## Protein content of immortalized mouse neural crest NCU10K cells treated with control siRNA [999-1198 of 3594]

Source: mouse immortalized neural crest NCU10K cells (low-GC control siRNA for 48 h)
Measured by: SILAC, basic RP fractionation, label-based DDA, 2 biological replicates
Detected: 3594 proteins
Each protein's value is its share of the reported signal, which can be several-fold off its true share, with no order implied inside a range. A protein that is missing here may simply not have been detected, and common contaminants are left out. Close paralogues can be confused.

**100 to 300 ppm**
Gene name	Description
Acaa1a/Acaa1b	3-ketoacyl-CoA thiolase A, peroxisomal
Acaca	Acetyl-CoA carboxylase 1
Acad8	Isobutyryl-CoA dehydrogenase, mitochondrial
Acan	Aggrecan core protein
Acp1	Low molecular weight phosphotyrosine protein phosphatase
Adprh	ADP-ribosylhydrolase ARH1
Alg5	Dolichyl-phosphate beta-glucosyltransferase
Apex1	DNA repair nuclease/redox regulator APEX1
Arpc3	Actin-related protein 2/3 complex subunit 3
Atad1	Outer mitochondrial transmembrane helix translocase
Atp5mf	ATP synthase F(0) complex subunit f, mitochondrial
Atp6v1h	V-type proton ATPase subunit H
Atrx	Transcriptional regulator ATRX
Bop1	Ribosome biogenesis protein BOP1
Cald1	Caldesmon 1
Cda	Cytidine deaminase
Cdv3	Protein CDV3
Chid1	Chitinase domain-containing protein 1
Ckap5	Cytoskeleton-associated protein 5
Cluh	Clustered mitochondria protein homolog
Cops5	COP9 signalosome complex subunit 5
Copz1	Coatomer subunit zeta-1
Cox17	Cytochrome c oxidase copper chaperone
Cox7a2	Cytochrome c oxidase subunit 7A2, mitochondrial
Cpm	Carboxypeptidase M
Csnk2a1	Casein kinase II subunit alpha
Dclk1	Serine/threonine-protein kinase DCLK1
Dcps	m7GpppX diphosphatase
Dkc1	H/ACA ribonucleoprotein complex subunit DKC1
Dynlrb1	Dynein light chain roadblock-type 1
Fdps	Farnesyl pyrophosphate synthase
Flii	Protein flightless-1 homolog
Glrx5	Glutaredoxin-related protein 5, mitochondrial
Gns	N-acetylglucosamine-6-sulfatase
Hspb8	Heat shock protein beta-8
Iars2	Isoleucine--tRNA ligase, mitochondrial
Kgd4	Alpha-ketoglutarate dehydrogenase component 4
L1cam	Neural cell adhesion molecule L1
Lypla1	Acyl-protein thioesterase 1
Matn2	Matrilin-2
Mbnl1	Muscleblind-like protein 1
Memo1	Protein MEMO1
Mprip	Myosin phosphatase Rho-interacting protein
Mtch2	Mitochondrial carrier homolog 2
Mtdh	Protein LYRIC
Mydgf	Myeloid-derived growth factor
Myo5a	Unconventional myosin-Va
Naglu	Alpha-N-acetylglucosaminidase
Naxd	ATP-dependent (S)-NAD(P)H-hydrate dehydratase
Ndufs2	NADH dehydrogenase [ubiquinone] iron-sulfur protein 2, mitochondrial
Nup155	Nuclear pore complex protein Nup155
P3h1	Prolyl 3-hydroxylase 1
Pdcd4	Programmed cell death protein 4
Pdcd5	Programmed cell death protein 5
Pdlim7	PDZ and LIM domain protein 7
Pnp	Purine nucleoside phosphorylase
Prkar2b	cAMP-dependent protein kinase type II-beta regulatory subunit
Prmt5	Protein arginine N-methyltransferase 5
Ptpn11	Tyrosine-protein phosphatase non-receptor type 11
Pus7	Pseudouridylate synthase 7 homolog
Rcn2	Reticulocalbin-2
Rpa1	Replication protein A 70 kDa DNA-binding subunit
Rpl35a	Large ribosomal subunit protein eL33
Rpl38	Large ribosomal subunit protein eL38
Rtn3	Reticulon-3
RTRAF	RNA transcription, translation and transport factor protein
Shmt1	Serine hydroxymethyltransferase, cytosolic
Smc3	Structural maintenance of chromosomes protein 3
Snrpa	U1 small nuclear ribonucleoprotein A
Snrpd2	Small nuclear ribonucleoprotein Sm D2
Sqstm1	Sequestosome-1
Ssr1	Translocon-associated protein subunit alpha
Stat3	Signal transducer and activator of transcription 3
Stk24	Serine/threonine-protein kinase 24
Surf4	Surfeit locus protein 4
Tial1	Nucleolysin TIAR
Tmem33	Transmembrane protein 33
Tmem43	Transmembrane protein 43
Txndc12	Thioredoxin domain-containing protein 12
Ubqln2	Ubiquilin-2
Xpot	Exportin-T

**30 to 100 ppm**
Gene name	Protein
Aco1	Cytoplasmic aconitate hydratase
Acot9/Acot10	Acyl-coenzyme A thioesterase 9, mitochondrial
Acsl4	Long-chain-fatty-acid--CoA ligase 4
Actbl2	Beta-actin-like protein 2
Adpgk	ADP-dependent glucokinase
Ago2	Protein argonaute-2
Aip	AH receptor-interacting protein
Akr1b7	Aldo-keto reductase family 1 member B7
Asl	Argininosuccinate lyase
Atp2b1	Plasma membrane calcium-transporting ATPase 1
Atp6v1g1	V-type proton ATPase subunit G 1
Cab39	Calcium-binding protein 39
Camk2d	Calcium/calmodulin-dependent protein kinase type II subunit delta
Ccdc47	PAT complex subunit CCDC47
Cd63	CD63 antigen
Cdc5l	Cell division cycle 5-like protein
Celf1	CUGBP Elav-like family member 1
Cfl2	Cofilin-2
Clta	Clathrin light chain A
Col1a1	Collagen alpha-1(I) chain
Cops7a	COP9 signalosome complex subunit 7a
Cpsf6	Cleavage and polyadenylation specificity factor subunit 6
Dad1	Dolichyl-diphosphooligosaccharide--protein glycosyltransferase subunit DAD1
Ddx23	Probable ATP-dependent RNA helicase DDX23
Ddx39a	ATP-dependent RNA helicase DDX39A
Ddx46	Probable ATP-dependent RNA helicase DDX46
Dhrs1	Dehydrogenase/reductase SDR family member 1
Dhx36	ATP-dependent DNA/RNA helicase DHX36
Dnmt1	DNA (cytosine-5)-methyltransferase 1
Dnpep	Aspartyl aminopeptidase
Dpf2	Zinc finger protein ubi-d4
Drg1	Developmentally-regulated GTP-binding protein 1
Drg2	Developmentally-regulated GTP-binding protein 2
Eif1ax	Eukaryotic translation initiation factor 1A, X-chromosomal
Elac2	Zinc phosphodiesterase ELAC protein 2
Emc2	ER membrane protein complex subunit 2
Eml1	Echinoderm microtubule-associated protein-like 1
Faf2	FAS-associated factor 2
Fyb1	FYN-binding protein 1
Gfm1	Elongation factor G, mitochondrial
Gfpt1	Glutamine--fructose-6-phosphate aminotransferase [isomerizing] 1
Ggct	Gamma-glutamylcyclotransferase
Gps1	COP9 signalosome complex subunit 1
Gpx4	Phospholipid hydroperoxide glutathione peroxidase GPX4
Hip1	Huntingtin-interacting protein 1
Hspg2	Basement membrane-specific heparan sulfate proteoglycan core protein
Lgals3bp	Galectin-3-binding protein
Lman2	Vesicular integral-membrane protein VIP36
Mat2b	Methionine adenosyltransferase 2 subunit beta
Mesd	LRP chaperone MESD
Mfge8	Lactadherin
Mlec	Malectin
Mta1	Metastasis-associated protein MTA1
Myo1b	Unconventional myosin-Ib
Myo5b	Unconventional myosin-Vb
Nae1	NEDD8-activating enzyme E1 regulatory subunit
Ndufa10	NADH dehydrogenase [ubiquinone] 1 alpha subcomplex subunit 10, mitochondrial
Nedd4l	E3 ubiquitin-protein ligase NEDD4-like
Nifk	MKI67 FHA domain-interacting nucleolar phosphoprotein
Nop2	28S rRNA (cytosine-C(5))-methyltransferase
Npc2	NPC intracellular cholesterol transporter 2
Nploc4	Nuclear protein localization protein 4 homolog
Nrdc	Nardilysin
Pdap1	28 kDa heat- and acid-stable phosphoprotein
Pdlim5	PDZ and LIM domain protein 5
Pgrmc1	Membrane-associated progesterone receptor component 1
Pin1	Peptidyl-prolyl cis-trans isomerase NIMA-interacting 1
Pmm2	Phosphomannomutase 2
Poldip2	Polymerase delta-interacting protein 2
Ppp1cb	Serine/threonine-protein phosphatase PP1-beta catalytic subunit
Ppp1r14b	Protein phosphatase 1 regulatory subunit 14B
Ppp2r1b	Serine/threonine-protein phosphatase 2A 65 kDa regulatory subunit A beta isoform
Ppp2r2a	Serine/threonine-protein phosphatase 2A 55 kDa regulatory subunit B alpha isoform
Ppp5c	Serine/threonine-protein phosphatase 5
Psip1	PC4 and SFRS1-interacting protein
Ptrh2	Peptidyl-tRNA hydrolase 2, mitochondrial
Qdpr	Dihydropteridine reductase
Rab14	Ras-related protein Rab-14
Rap1b	Ras-related protein Rap-1b
Rap1gds1	Rap1 GTPase-GDP dissociation stimulator 1
Rbm25	RNA-binding protein 25
Rhog	Rho-related GTP-binding protein RhoG
Rida	2-iminobutanoate/2-iminopropanoate deaminase
Rnps1	RNA-binding protein with serine-rich domain 1
Rock2	Rho-associated protein kinase 2
Rpl14	Large ribosomal subunit protein eL14
Rpl31	Large ribosomal subunit protein eL31
Rps23	Small ribosomal subunit protein uS12
S100a1	Protein S100-A1
S100a6	Protein S100-A6
Sacm1l	Phosphatidylinositol-3-phosphatase SAC1
Sdf2	Stromal cell-derived factor 2
Sec24d	SEC24 homolog D, COPII coat complex component
Sec61g	Protein transport protein Sec61 subunit gamma
Septin8	Septin-8
Smarca5	SWI/SNF-related matrix-associated actin-dependent regulator of chromatin subfamily A member 5
Smc1a	Structural maintenance of chromosomes protein 1A
Snrnp40	U5 small nuclear ribonucleoprotein 40 kDa protein
Snrpa1	U2 small nuclear ribonucleoprotein A'
Snrpe	Small nuclear ribonucleoprotein E
Snw1	SNW domain-containing protein 1
Snx1	Sorting nexin-1
Son	Protein SON
Sox10	Transcription factor SOX-10
Srsf5	Serine/arginine-rich splicing factor 5
Ssrp1	FACT complex subunit SSRP1
Supt5h	Transcription elongation factor SPT5
Timm50	Mitochondrial import inner membrane translocase subunit TIM50
Tmod3	Tropomodulin-3
Tns3	Tensin-3
Top2a	DNA topoisomerase 2-alpha
Trnt1	CCA tRNA nucleotidyltransferase 1, mitochondrial
Tsfm	Elongation factor Ts, mitochondrial
Tsnax	Translin-associated protein X
Ube2m	NEDD8-conjugating enzyme Ubc12
Ufm1	Ubiquitin-fold modifier 1
Usp7	Ubiquitin carboxyl-terminal hydrolase 7
Znf207	BUB3-interacting and GLEBS motif-containing protein ZNF207
Znf326	DBIRD complex subunit ZNF326